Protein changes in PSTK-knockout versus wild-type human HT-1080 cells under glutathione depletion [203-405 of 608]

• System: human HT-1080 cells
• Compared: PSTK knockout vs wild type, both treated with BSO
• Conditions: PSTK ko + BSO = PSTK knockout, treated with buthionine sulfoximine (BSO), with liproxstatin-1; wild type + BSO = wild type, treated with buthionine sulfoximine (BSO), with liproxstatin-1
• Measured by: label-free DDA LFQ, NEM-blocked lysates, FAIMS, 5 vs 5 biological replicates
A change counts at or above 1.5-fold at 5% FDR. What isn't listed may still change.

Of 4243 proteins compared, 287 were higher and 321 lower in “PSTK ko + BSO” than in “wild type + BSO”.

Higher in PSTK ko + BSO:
• CASP8, Caspase-8 — 2.1-fold
• ME1, NADP-dependent malic enzyme — 2.1-fold
• NDUFB9, NADH dehydrogenase [ubiquinone] 1 beta subcomplex subunit 9 — 2.1-fold
• MAP1LC3B/MAP1LC3B2/MAP1LC3A, Microtubule-associated protein 1 light chain 3 beta — 2.1-fold
• YIF1A, Protein YIF1A — 2-fold
• NOTCH2, Neurogenic locus notch homolog protein 2 — 2-fold
• LMAN2L, VIP36-like protein — 2-fold
• FHL1, Four and a half LIM domains protein 1 — 2-fold
• GATD3, Glutamine amidotransferase-like class 1 domain-containing protein 3, mitochondrial — 2-fold
• PALS2, Protein PALS2 — 2-fold
• ACAA1, 3-ketoacyl-CoA thiolase, peroxisomal — 2-fold
• CYP20A1, Cytochrome P450 20A1 — 2-fold
• LBR, Delta(14)-sterol reductase LBR — 2-fold
• LGMN, Legumain — 2-fold
• COG4, Conserved oligomeric Golgi complex subunit 4 — 2-fold
• ANXA6, Annexin A6 — 2-fold
• AK6, Adenylate kinase isoenzyme 6 — 2-fold
• TUBA3D/TUBA3C/TUBA3E, Tubulin alpha-3D chain — 2-fold
• NDUFB10, NADH dehydrogenase [ubiquinone] 1 beta subcomplex subunit 10 — 2-fold
• NENF, Neudesin — 2-fold
• NAA30, N-alpha-acetyltransferase 30 — 2-fold
• FTH1, Ferritin heavy chain — 2-fold
• SPC25, Kinetochore protein Spc25 — 1.9-fold
• PSME2, Proteasome activator complex subunit 2 — 1.9-fold
• SERPINB8, Serpin B8 — 1.9-fold
• ACOT8, Acyl-coenzyme A thioesterase 8 — 1.9-fold
• DOCK4, Dedicator of cytokinesis protein 4 — 1.9-fold
• SOD1, Superoxide dismutase [Cu-Zn] — 1.9-fold
• TCEA1, Transcription elongation factor A protein 1 — 1.9-fold
• TRIP11, Thyroid receptor-interacting protein 11 — 1.9-fold
• HINT1, Adenosine 5'-monophosphoramidase HINT1 — 1.9-fold
• SEPTIN10, Septin-10 — 1.9-fold
• SCPEP1, Retinoid-inducible serine carboxypeptidase — 1.9-fold
• CLPTM1L, Lipid scramblase CLPTM1L — 1.9-fold
• CTSL, Procathepsin L — 1.9-fold
• MTCH1, Mitochondrial carrier homolog 1 — 1.9-fold
• HLCS, Biotin--protein ligase — 1.9-fold
• ATP13A1, Endoplasmic reticulum transmembrane helix translocase — 1.9-fold
• PRKACB, cAMP-dependent protein kinase catalytic subunit beta — 1.9-fold
• OSTF1, Osteoclast-stimulating factor 1 — 1.9-fold
• LMF2, Lipase maturation factor 2 — 1.9-fold
• SBF1, Myotubularin-related protein 5 — 1.9-fold
• PRKAR1A, cAMP-dependent protein kinase type I-alpha regulatory subunit — 1.9-fold
• GFPT2, Glutamine--fructose-6-phosphate aminotransferase [isomerizing] 2 — 1.8-fold
• CCNY, Cyclin-Y — 1.8-fold
• PRCC, Proline-rich protein PRCC — 1.8-fold
• ATP2C1, Calcium-transporting ATPase type 2C member 1 — 1.8-fold
• APP, Amyloid-beta precursor protein — 1.8-fold
• RTN4, Reticulon-4 — 1.8-fold
• UBXN1, UBX domain-containing protein 1 — 1.8-fold
• TMED4, Transmembrane emp24 domain-containing protein 4 — 1.8-fold
• ARHGDIB, Rho GDP-dissociation inhibitor 2 — 1.8-fold
• PGD, 6-phosphogluconate dehydrogenase, decarboxylating — 1.8-fold
• AGK, Acylglycerol kinase, mitochondrial — 1.8-fold
• GSTZ1, Maleylacetoacetate isomerase — 1.8-fold
• UCHL3, Ubiquitin carboxyl-terminal hydrolase isozyme L3 — 1.8-fold
• ASPH, Aspartyl/asparaginyl beta-hydroxylase — 1.8-fold
• FRYL, Protein furry homolog-like — 1.8-fold
• VPS52, Vacuolar protein sorting-associated protein 52 homolog — 1.8-fold
• PRNP, Major prion protein — 1.8-fold
• TXNDC9, Thioredoxin domain-containing protein 9 — 1.8-fold
• STT3A, Dolichyl-diphosphooligosaccharide--protein glycosyltransferase subunit STT3A — 1.8-fold
• BLVRB, Flavin reductase (NADPH) — 1.8-fold
• HSPH1, Heat shock protein 105 kDa — 1.7-fold
• GUSB, Beta-glucuronidase — 1.7-fold
• APPL2, DCC-interacting protein 13-beta — 1.7-fold
• PFKFB3, 6-phosphofructo-2-kinase/fructose-2,6-bisphosphatase 3 — 1.7-fold
• ACADVL, Very long-chain specific acyl-CoA dehydrogenase, mitochondrial — 1.7-fold
• RAB32, Ras-related protein Rab-32 — 1.7-fold
• SH3BGRL, Adapter SH3BGRL — 1.7-fold
• TGM2, Protein-glutamine gamma-glutamyltransferase 2 — 1.7-fold
• PEX19, Peroxisomal biogenesis factor 19 — 1.7-fold
• NEK9, Serine/threonine-protein kinase Nek9 — 1.7-fold
• CTNNA2, Catenin alpha-2 — 1.7-fold
• ITGA2, Integrin alpha-2 — 1.7-fold
• TXNRD1, Thioredoxin reductase 1, cytoplasmic — 1.7-fold
• STXBP1, Syntaxin-binding protein 1 — 1.7-fold
• MSN, Moesin — 1.7-fold
• PDPK1, 3-phosphoinositide-dependent protein kinase 1 — 1.7-fold
• OTULIN, Ubiquitin thioesterase otulin — 1.7-fold
• SHKBP1, SH3KBP1-binding protein 1 — 1.7-fold
• WASHC4, WASH complex subunit 4 — 1.7-fold
• FMNL1, Formin-like protein 1 — 1.7-fold
• EOGT, EGF domain-specific O-linked N-acetylglucosamine transferase — 1.7-fold
• MTRR, Methionine synthase reductase — 1.7-fold
• ADK, Adenosine kinase — 1.7-fold
• SYNE1, Nesprin-1 — 1.7-fold
• RAB21, Ras-related protein Rab-21 — 1.7-fold
• ACOX3, Peroxisomal acyl-coenzyme A oxidase 3 — 1.7-fold
• MRPL13, Large ribosomal subunit protein uL13m — 1.7-fold
• DECR1, 2,4-dienoyl-CoA reductase [(3E)-enoyl-CoA-producing], mitochondrial — 1.7-fold
• EIF5B, Eukaryotic translation initiation factor 5B — 1.7-fold
• GOPC, Golgi-associated PDZ and coiled-coil motif-containing protein — 1.7-fold
• RB1, Retinoblastoma-associated protein — 1.7-fold
• DST, Dystonin — 1.7-fold
• MCCC2, Methylcrotonoyl-CoA carboxylase beta chain, mitochondrial — 1.7-fold
• CD70, CD70 antigen — 1.7-fold
• ANKRD44, Serine/threonine-protein phosphatase 6 regulatory ankyrin repeat subunit B — 1.7-fold
• TAOK3, Serine/threonine-protein kinase TAO3 — 1.7-fold
• CLIC1, Chloride intracellular channel protein 1 — 1.7-fold
• TLN1, Talin-1 — 1.7-fold

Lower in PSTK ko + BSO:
• PRDX2, Peroxiredoxin-2 — 2-fold
• GPKOW, G-patch domain and KOW motifs-containing protein — 2-fold
• ITGA6, Integrin alpha-6 — 2-fold
• RBM3, RNA-binding protein 3 — 2-fold
• ADAM10, Disintegrin and metalloproteinase domain-containing protein 10 — 2-fold
• RGS10, Regulator of G-protein signaling 10 — 2-fold
• TXNL1, Thioredoxin-like protein 1 — 2-fold
• HSPA4L, Heat shock 70 kDa protein 4L — 2-fold
• TTC27, Tetratricopeptide repeat protein 27 — 2-fold
• CDC42EP3, Cdc42 effector protein 3 — 2-fold
• ATAD3B, ATPase family AAA domain-containing protein 3B — 2-fold
• SLC2A3/SLC2A14, Solute carrier family 2, facilitated glucose transporter member 3 — 2-fold
• ZNF592, Zinc finger protein 592 — 2-fold
• DDB2, DNA damage-binding protein 2 — 2-fold
• P3H3, Prolyl 3-hydroxylase 3 — 2-fold
• IPO4, Importin-4 — 2-fold
• PLCB3, 1-phosphatidylinositol 4,5-bisphosphate phosphodiesterase beta-3 — 2-fold
• CASK, Peripheral plasma membrane protein CASK — 2-fold
• RBM6, RNA-binding protein 6 — 2-fold
• RRP8, Ribosomal RNA-processing protein 8 — 2-fold
• TOR1B, Torsin-1B — 1.9-fold
• TBC1D2, TBC1 domain family member 2A — 1.9-fold
• TMF1, TATA element modulatory factor — 1.9-fold
• PRPF39, Pre-mRNA-processing factor 39 — 1.9-fold
• ZNF22, Zinc finger protein 22 — 1.9-fold
• RRM2, Ribonucleoside-diphosphate reductase subunit M2 — 1.9-fold
• ADISSP, Adipose-secreted signaling protein — 1.9-fold
• GSDMD, Gasdermin-D — 1.9-fold
• CLK3, Dual specificity protein kinase CLK3 — 1.9-fold
• RNH1, Ribonuclease inhibitor — 1.9-fold
• MRM3, rRNA methyltransferase 3, mitochondrial — 1.9-fold
• MRPL18, Large ribosomal subunit protein uL18m — 1.9-fold
• EDC3, Enhancer of mRNA-decapping protein 3 — 1.9-fold
• UBR2, E3 ubiquitin-protein ligase UBR2 — 1.9-fold
• PHF8, Histone lysine demethylase PHF8 — 1.9-fold
• PDHA1, Pyruvate dehydrogenase E1 component subunit alpha, somatic form, mitochondrial — 1.9-fold
• GLG1, Golgi apparatus protein 1 — 1.9-fold
• LGALS3, Galectin-3 — 1.9-fold
• THOC3, THO complex subunit 3 — 1.9-fold
• KLHL11, Kelch-like protein 11 — 1.9-fold
• RYR2, Ryanodine receptor 2 — 1.9-fold
• HMGB3, High mobility group protein B3 — 1.8-fold
• BAIAP2, BAR/IMD domain-containing adapter protein 2 — 1.8-fold
• FAR1, Fatty acyl-CoA reductase 1 — 1.8-fold
• WDFY1, WD repeat and FYVE domain-containing protein 1 — 1.8-fold
• FBXO22, F-box only protein 22 — 1.8-fold
• RASA3, Ras GTPase-activating protein 3 — 1.8-fold
• SENP3, Sentrin-specific protease 3 — 1.8-fold
• ASMTL, Probable bifunctional dTTP/UTP pyrophosphatase/methyltransferase protein — 1.8-fold
• CEBPB, CCAAT/enhancer-binding protein beta — 1.8-fold
• AKAP17A, A-kinase anchor protein 17A — 1.8-fold
• MAGED2, Melanoma-associated antigen D2 — 1.8-fold
• PLD1, Phospholipase D1 — 1.8-fold
• CTBP2, C-terminal-binding protein 2 — 1.8-fold
• FN1, Fibronectin — 1.8-fold
• HERC4, Probable E3 ubiquitin-protein ligase HERC4 — 1.8-fold
• FADS1, Acyl-CoA (8-3)-desaturase — 1.8-fold
• POM121/POM121C, Nuclear envelope pore membrane protein POM 121 — 1.8-fold
• OSBPL6, Oxysterol-binding protein-related protein 6 — 1.8-fold
• SLX9, Ribosome biogenesis protein SLX9 homolog — 1.8-fold
• PPID, Peptidyl-prolyl cis-trans isomerase D — 1.8-fold
• RIF1, Telomere-associated protein RIF1 — 1.8-fold
• POLR3D, DNA-directed RNA polymerase III subunit RPC4 — 1.8-fold
• LAS1L, Ribosomal biogenesis protein LAS1L — 1.8-fold
• GNL3L, Guanine nucleotide-binding protein-like 3-like protein — 1.8-fold
• BAZ1A, Bromodomain adjacent to zinc finger domain protein 1A — 1.8-fold
• SMARCAD1, SWI/SNF-related matrix-associated actin-dependent regulator of chromatin subfamily A containing DEAD/H box 1 — 1.8-fold
• FOXRED1, FAD-dependent oxidoreductase domain-containing protein 1 — 1.8-fold
• GRSF1, G-rich sequence factor 1 — 1.8-fold
• IRF2BP1, Interferon regulatory factor 2-binding protein 1 — 1.8-fold
• FERMT1, Fermitin family homolog 1 — 1.8-fold
• PPIG, Peptidyl-prolyl cis-trans isomerase G — 1.8-fold
• GMNN, Geminin — 1.8-fold
• GGA2, ADP-ribosylation factor-binding protein GGA2 — 1.8-fold
• TACC2, Transforming acidic coiled-coil-containing protein 2 — 1.8-fold
• ITPRIP, Inositol 1,4,5-trisphosphate receptor-interacting protein — 1.8-fold
• ZNFX1, NFX1-type zinc finger-containing protein 1 — 1.8-fold
• TARS2, Threonine--tRNA ligase, mitochondrial — 1.8-fold
• WRNIP1, ATPase WRNIP1 — 1.8-fold
• UBE3C, Ubiquitin-protein ligase E3C — 1.8-fold
• PPAT, Amidophosphoribosyltransferase — 1.8-fold
• MID1, E3 ubiquitin-protein ligase Midline-1 — 1.7-fold
• ALCAM, CD166 antigen — 1.7-fold
• ISG20L2, Interferon-stimulated 20 kDa exonuclease-like 2 — 1.7-fold
• RCC2, Protein RCC2 — 1.7-fold
• PDP1, [Pyruvate dehydrogenase [acetyl-transferring]]-phosphatase 1, mitochondrial — 1.7-fold
• COLGALT1, Procollagen galactosyltransferase 1 — 1.7-fold
• ELF1, ETS-related transcription factor Elf-1 — 1.7-fold
• PDLIM5, PDZ and LIM domain protein 5 — 1.7-fold
• RPAP2, Putative RNA polymerase II subunit B1 CTD phosphatase RPAP2 — 1.7-fold
• NSUN5, 28S rRNA (cytosine-C(5))-methyltransferase — 1.7-fold
• GPATCH4, G patch domain-containing protein 4 — 1.7-fold
• ABCF3, ATP-binding cassette sub-family F member 3 — 1.7-fold
• RNF20, E3 ubiquitin-protein ligase BRE1A — 1.7-fold
• SQSTM1, Sequestosome-1 — 1.7-fold
• AK1, Adenylate kinase isoenzyme 1 — 1.7-fold
• CDKN2AIP, CDKN2A-interacting protein — 1.7-fold
• KDM3A, Lysine-specific demethylase 3A — 1.7-fold
• PDHB, Pyruvate dehydrogenase E1 component subunit beta, mitochondrial — 1.7-fold
• CTTNBP2NL, CTTNBP2 N-terminal-like protein — 1.7-fold
• ECT2, Protein ECT2 — 1.7-fold
• DDX51, ATP-dependent RNA helicase DDX51 — 1.7-fold